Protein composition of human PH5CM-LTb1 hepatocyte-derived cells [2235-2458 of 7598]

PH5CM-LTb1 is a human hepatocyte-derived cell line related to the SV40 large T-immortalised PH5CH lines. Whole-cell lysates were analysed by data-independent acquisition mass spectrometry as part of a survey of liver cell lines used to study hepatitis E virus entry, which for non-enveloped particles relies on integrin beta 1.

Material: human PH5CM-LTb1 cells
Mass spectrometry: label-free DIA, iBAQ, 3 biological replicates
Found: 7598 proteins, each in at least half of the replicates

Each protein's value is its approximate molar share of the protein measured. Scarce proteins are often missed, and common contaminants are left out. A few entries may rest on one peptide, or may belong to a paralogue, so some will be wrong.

gene name	protein id	protein	abundance (ppm)
GTF2A2	P52657	Transcription initiation factor IIA subunit 2	25
LAD1	O00515	Ladinin-1	25
IL18	Q14116	Interleukin-18	25
CUL4B	Q13620	Cullin-4B	25
NRF1	Q16656	Nuclear respiratory factor 1	25
NCBP3	Q53F19	Nuclear cap-binding protein subunit 3	25
CDC20	Q12834	Cell division cycle protein 20 homolog	25
GOLGA7	Q7Z5G4	Golgin subfamily A member 7	25
PCYT1B	Q9Y5K3	Choline-phosphate cytidylyltransferase B	24
COX7A2L	O14548	Cytochrome c oxidase subunit 7A2-like, mitochondrial	24
ID1	P41134	DNA-binding protein inhibitor ID-1	24
HOOK3	Q86VS8	Protein Hook homolog 3	24
DDI2	Q5TDH0	Protein DDI1 homolog 2	24
COPG2	Q9UBF2	Coatomer subunit gamma-2	24
GGPS1	O95749	Geranylgeranyl pyrophosphate synthase	24
MRPL46	Q9H2W6	Large ribosomal subunit protein mL46	24
COPS7B	Q9H9Q2	COP9 signalosome complex subunit 7b	24
TP53I3	Q53FA7	Quinone oxidoreductase PIG3	24
TUSC2	O75896	Tumor suppressor candidate 2	24
P3H1	Q32P28	Prolyl 3-hydroxylase 1	24
MAGT1	Q9H0U3	Dolichyl-diphosphooligosaccharide--protein glycosyltransferase subunit MAGT1	24
DDX24	Q9GZR7	ATP-dependent RNA helicase DDX24	24
RPIA	P49247	Ribose-5-phosphate isomerase	24
SDF4	Q9BRK5	45 kDa calcium-binding protein	24
TP53RK	Q96S44	EKC/KEOPS complex subunit TP53RK	24
TOLLIP	Q9H0E2	Toll-interacting protein	24
TRUB1	Q8WWH5	Pseudouridylate synthase TRUB1	24
EIF2B3	Q9NR50	Translation initiation factor eIF2B subunit gamma	24
NFYA	P23511	Nuclear transcription factor Y subunit alpha	24
DLGAP5	Q15398	Disks large-associated protein 5	24
FMC1	Q96HJ9	Protein FMC1 homolog	24
NUMA1	Q14980	Nuclear mitotic apparatus protein 1	24
MCMBP	Q9BTE3	Mini-chromosome maintenance complex-binding protein	24
SNRPC	P09234	U1 small nuclear ribonucleoprotein C	24
RABL3	Q5HYI8	Rab-like protein 3	24
RCL1	Q9Y2P8	RNA 3'-terminal phosphate cyclase-like protein	24
TRMT61A	Q96FX7	tRNA (adenine(58)-N(1))-methyltransferase catalytic subunit TRMT61A	24
DOHH	Q9BU89	Deoxyhypusine hydroxylase	24
IMP3	Q9NV31	U3 small nucleolar ribonucleoprotein protein IMP3	24
NOP53	Q9NZM5	Ribosome biogenesis protein NOP53	24
XPOT	O43592	Exportin-T	24
STX4	Q12846	Syntaxin-4	24
KGD4	P82909	Alpha-ketoglutarate dehydrogenase component 4	24
RMI2	Q96E14	RecQ-mediated genome instability protein 2	24
MRPL39	Q9NYK5	Large ribosomal subunit protein mL39	24
RAB3GAP2	Q9H2M9	Rab3 GTPase-activating protein non-catalytic subunit	24
MIX23	Q4VC31	Protein MIX23	24
PPCS	Q9HAB8	Phosphopantothenate--cysteine ligase	24
HACD2	Q6Y1H2	Very-long-chain (3R)-3-hydroxyacyl-CoA dehydratase 2	24
SELENBP1	Q13228	Methanethiol oxidase	24
NFYC	Q13952	Nuclear transcription factor Y subunit gamma	24
PITPNA	Q00169	Phosphatidylinositol transfer protein alpha isoform	24
PPP2R2A	P63151	Serine/threonine-protein phosphatase 2A 55 kDa regulatory subunit B alpha isoform	24
RPLP0P6	Q8NHW5	Putative ribosomal protein uL10-like	24
RBM34	P42696	RNA-binding protein 34	24
NDUFAF3	Q9BU61	NADH dehydrogenase [ubiquinone] 1 alpha subcomplex assembly factor 3	24
PPP5C	P53041	Serine/threonine-protein phosphatase 5	24
NME3	Q13232	Nucleoside diphosphate kinase 3	24
PPAN	Q9NQ55	Suppressor of SWI4 1 homolog	24
NBN	O60934	Nibrin	24
PAPOLA	P51003	Poly(A) polymerase alpha	23
C8orf33	Q9H7E9	UPF0488 protein C8orf33	23
DDX41	Q9UJV9	Probable ATP-dependent RNA helicase DDX41	23
UBXN4	Q92575	UBX domain-containing protein 4	23
STX5	Q13190	Syntaxin-5	23
AAR2	Q9Y312	Protein AAR2 homolog	23
NACAD	O15069	NAC-alpha domain-containing protein 1	23
MPG	P29372	DNA-3-methyladenine glycosylase	23
MRPL19	P49406	Large ribosomal subunit protein bL19m	23
DNAJB6	O75190	DnaJ homolog subfamily B member 6	23
H1-1	Q02539	Histone H1.1	23
ACYP1	P07311	Acylphosphatase-1	23
POLR1E	Q9GZS1	DNA-directed RNA polymerase I subunit RPA49	23
POLR2F	P61218	DNA-directed RNA polymerases I, II, and III subunit RPABC2	23
DNAJC11	Q9NVH1	DnaJ homolog subfamily C member 11	23
LYPLA2	O95372	Acyl-protein thioesterase 2	23
ZC3H11A	O75152	Zinc finger CCCH domain-containing protein 11A	23
KTI12	Q96EK9	Protein KTI12 homolog	23
RRP9	O43818	U3 small nucleolar RNA-interacting protein 2	23
SLK	Q9H2G2	STE20-like serine/threonine-protein kinase	23
GABPA	Q06546	GA-binding protein alpha chain	23
CUL3	Q13618	Cullin-3	23
DHX16	O60231	Pre-mRNA-splicing factor ATP-dependent RNA helicase DHX16	23
NDUFAB1	O14561	Acyl carrier protein, mitochondrial	23
GMPPA	Q96IJ6	Mannose-1-phosphate guanylyltransferase regulatory subunit alpha	23
MAIP1	Q8WWC4	m-AAA protease-interacting protein 1, mitochondrial	23
SERPINB1	P30740	Leukocyte elastase inhibitor	23
FYTTD1	Q96QD9	UAP56-interacting factor	23
RNASEH2A	O75792	Ribonuclease H2 subunit A	23
PON2	Q15165	Serum paraoxonase/arylesterase 2	23
MPZL1	O95297	Myelin protein zero-like protein 1	23
DNM1	Q05193	Dynamin-1	23
ARL1	P40616	ADP-ribosylation factor-like protein 1	23
TARS2	Q9BW92	Threonine--tRNA ligase, mitochondrial	23
KANK2	Q63ZY3	KN motif and ankyrin repeat domain-containing protein 2	23
AFAP1	Q8N556	Actin filament-associated protein 1	23
BACC1	Q8IXM2	BPTF-associated chromatin complex component 1	23
RAB32	Q13637	Ras-related protein Rab-32	23
RAB5B	P61020	Ras-related protein Rab-5B	23
CAMK2D	Q13557	Calcium/calmodulin-dependent protein kinase type II subunit delta	23
LARP7	Q4G0J3	La-related protein 7	23
RSL24D1	Q9UHA3	Probable ribosome biogenesis protein RLP24	23
LYAR	Q9NX58	Cell growth-regulating nucleolar protein	23
FNBP1	Q96RU3	Formin-binding protein 1	23
PUM3	Q15397	Pumilio homolog 3	23
RBM26	Q5T8P6	RNA-binding protein 26	23
UBE2G2	P60604	Ubiquitin-conjugating enzyme E2 G2	23
SNX17	Q15036	Sorting nexin-17	23
NIP7	Q9Y221	60S ribosome subunit biogenesis protein NIP7 homolog	23
KIF22	Q14807	Kinesin-like protein KIF22	23
TATDN1	Q6P1N9	Deoxyribonuclease TATDN1	23
SDC1	P18827	Syndecan-1	23
AARSD1	Q9BTE6	Alanyl-tRNA editing protein Aarsd1	23
CCNB2	O95067	G2/mitotic-specific cyclin-B2	23
CDK5	Q00535	Cyclin-dependent kinase 5	23
GEMIN6	Q8WXD5	Gem-associated protein 6	23
PRAF2	O60831	PRA1 family protein 2	22
SCAMP2	O15127	Secretory carrier-associated membrane protein 2	22
EBP	Q15125	3-beta-hydroxysteroid-Delta(8),Delta(7)-isomerase	22
LUZP1	Q86V48	Leucine zipper protein 1	22
TGFBI	Q15582	Transforming growth factor-beta-induced protein ig-h3	22
SEC23B	Q15437	Protein transport protein Sec23B	22
CDK6	Q00534	Cyclin-dependent kinase 6	22
NDUFS6	O75380	NADH dehydrogenase [ubiquinone] iron-sulfur protein 6, mitochondrial	22
RWDD4	Q6NW29	RWD domain-containing protein 4	22
NDUFA2	O43678	NADH dehydrogenase [ubiquinone] 1 alpha subcomplex subunit 2	22
MDC1	Q14676	Mediator of DNA damage checkpoint protein 1	22
BAZ1B	Q9UIG0	Tyrosine-protein kinase BAZ1B	22
CAB39	Q9Y376	Calcium-binding protein 39	22
DNAJC10	Q8IXB1	DnaJ homolog subfamily C member 10	22
EIF2B1	Q14232	Translation initiation factor eIF2B subunit alpha	22
RMDN1	Q96DB5	Regulator of microtubule dynamics protein 1	22
NUDCD3	Q8IVD9	NudC domain-containing protein 3	22
VAMP7	P51809	Vesicle-associated membrane protein 7	22
FLOT1	O75955	Flotillin-1	22
RAB23	Q9ULC3	Ras-related protein Rab-23	22
NGDN	Q8NEJ9	Neuroguidin	22
AP1B1	Q10567	AP-1 complex subunit beta-1	22
NQO2	P16083	Ribosyldihydronicotinamide dehydrogenase [quinone]	22
ABHD12	Q8N2K0	Lysophosphatidylserine lipase ABHD12	22
NFYB	P25208	Nuclear transcription factor Y subunit beta	22
CLASP1	Q7Z460	CLIP-associating protein 1	22
MARK2	Q7KZI7	Serine/threonine-protein kinase MARK2	22
NUDT16	Q96DE0	U8 snoRNA-decapping enzyme	22
CCDC22	O60826	Coiled-coil domain-containing protein 22	22
MACROH2A2	Q9P0M6	Core histone macro-H2A.2	22
ECHDC1	Q9NTX5	Ethylmalonyl-CoA decarboxylase	22
ECPAS	Q5VYK3	Proteasome adapter and scaffold protein ECM29	22
IWS1	Q96ST2	Protein IWS1 homolog	22
NOC2L	Q9Y3T9	Nucleolar complex protein 2 homolog	22
CMC2	Q9NRP2	COX assembly mitochondrial protein 2 homolog	22
RAB35	Q15286	Ras-related protein Rab-35	22
HSDL2	Q6YN16	Hydroxysteroid dehydrogenase-like protein 2	22
DCAF13	Q9NV06	DDB1- and CUL4-associated factor 13	22
OGFR	Q9NZT2	Opioid growth factor receptor	22
LAMTOR2	Q9Y2Q5	Ragulator complex protein LAMTOR2	22
SUPT5H	O00267	Transcription elongation factor SPT5	22
MAFF	Q9ULX9	Transcription factor MafF	22
POLD1	P28340	DNA polymerase delta catalytic subunit	22
HTATIP2	Q9BUP3	Protein HTATIP2	22
NELFB	Q8WX92	Negative elongation factor B	22
FAM32A	Q9Y421	Protein FAM32A	22
RUFY1	Q96T51	RUN and FYVE domain-containing protein 1	22
AP2A2	O94973	AP-2 complex subunit alpha-2	22
ANAPC7	Q9UJX3	Anaphase-promoting complex subunit 7	22
SEPTIN8	Q92599	Septin-8	22
PRPF38A	Q8NAV1	Pre-mRNA-splicing factor 38A	22
CHMP2B	Q9UQN3	Charged multivesicular body protein 2b	22
SRA1	Q9HD15	Steroid receptor RNA activator 1	22
CNOT1	A5YKK6	CCR4-NOT transcription complex subunit 1	22
ACAD9	Q9H845	Complex I assembly factor ACAD9, mitochondrial	22
NDUFA12	Q9UI09	NADH dehydrogenase [ubiquinone] 1 alpha subcomplex subunit 12	22
ATP6AP1	Q15904	V-type proton ATPase subunit S1	21
DYNLRB1	Q9NP97	Dynein light chain roadblock-type 1	21
C1D	Q13901	Nuclear nucleic acid-binding protein C1D	21
METAP1	P53582	Methionine aminopeptidase 1	21
PURB	Q96QR8	Transcriptional regulator protein Pur-beta	21
TMEM192	Q8IY95	Transmembrane protein 192	21
ZFPL1	O95159	Zinc finger protein-like 1	21
IRGQ	Q8WZA9	Immunity-related GTPase family Q protein	21
GAPVD1	Q14C86	GTPase-activating protein and VPS9 domain-containing protein 1	21
AURKA	O14965	Aurora kinase A	21
EXOSC7	Q15024	Exosome complex component RRP42	21
DNAJB12	Q9NXW2	DnaJ homolog subfamily B member 12	21
DDRGK1	Q96HY6	DDRGK domain-containing protein 1	21
RPP38	P78345	Ribonuclease P protein subunit p38	21
SH3GLB1	Q9Y371	Endophilin-B1	21
RAP2B	P61225	Ras-related protein Rap-2b	21
ARMC1	Q9NVT9	Armadillo repeat-containing protein 1	21
TUBGCP2	Q9BSJ2	Gamma-tubulin complex component 2	21
GATC	O43716	Glutamyl-tRNA(Gln) amidotransferase subunit C, mitochondrial	21
TIMM22	Q9Y584	Mitochondrial import inner membrane translocase subunit Tim22	21
DHX8	Q14562	ATP-dependent RNA helicase DHX8	21
OXA1L	Q15070	Mitochondrial inner membrane protein OXA1L	21
FOXC2	Q99958	Forkhead box protein C2	21
SLC25A10	Q9UBX3	Mitochondrial dicarboxylate carrier	21
OSGEP	Q9NPF4	tRNA N6-adenosine threonylcarbamoyltransferase	21
HAS1	Q92839	Hyaluronan synthase 1	21
SNX27	Q96L92	Sorting nexin-27	21
TOR1AIP2	Q8NFQ8	Torsin-1A-interacting protein 2	21
TPD52	P55327	Tumor protein D52	21
NDUFA10	O95299	NADH dehydrogenase [ubiquinone] 1 alpha subcomplex subunit 10, mitochondrial	21
LYPLAL1	Q5VWZ2	Lysophospholipase-like protein 1	21
LIMA1	Q9UHB6	LIM domain and actin-binding protein 1	21
RAP2C	Q9Y3L5	Ras-related protein Rap-2c	21
MOB2	Q70IA6	MOB kinase activator 2	21
TOM1L2	Q6ZVM7	TOM1-like protein 2	21
HAGH	Q16775	Hydroxyacylglutathione hydrolase, mitochondrial	21
PKN2	Q16513	Serine/threonine-protein kinase N2	21
CPD	O75976	Carboxypeptidase D	21
JUN	P05412	Transcription factor Jun	21
RPF2	Q9H7B2	Ribosome production factor 2 homolog	21
SNRPB2	P08579	U2 small nuclear ribonucleoprotein B''	21
CDIPT	O14735	CDP-diacylglycerol--inositol 3-phosphatidyltransferase	21
GNL3L	Q9NVN8	Guanine nucleotide-binding protein-like 3-like protein	21
UQCRH	P07919	Cytochrome b-c1 complex subunit 6, mitochondrial	21
PRKRA	O75569	Interferon-inducible double-stranded RNA-dependent protein kinase activator A	21
MAPK3	P27361	Mitogen-activated protein kinase 3	21
RNF20	Q5VTR2	E3 ubiquitin-protein ligase BRE1A	21
CUL1	Q13616	Cullin-1	21
PLRG1	O43660	Pleiotropic regulator 1	21
LUM	P51884	Lumican	21
ESYT2	A0FGR8	Extended synaptotagmin-2	21
LRRC58	Q96CX6	Leucine-rich repeat-containing protein 58	21